US26, Protein US26 in Human cytomegalovirus

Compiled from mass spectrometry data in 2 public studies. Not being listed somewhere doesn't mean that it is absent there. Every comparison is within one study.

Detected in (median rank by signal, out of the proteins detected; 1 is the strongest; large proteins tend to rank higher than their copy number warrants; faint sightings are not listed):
• HFFF-TERT fibroblasts (Homo sapiens with Human betaherpesvirus 5) | #3300 of 7800 (1 study)
• fibroblasts (Homo sapiens with Human betaherpesvirus 5) | #3300 of 6900 (1 study)
• HFFF2 cells (Homo sapiens with Human betaherpesvirus 5) | #4100 of 6800 (1 study)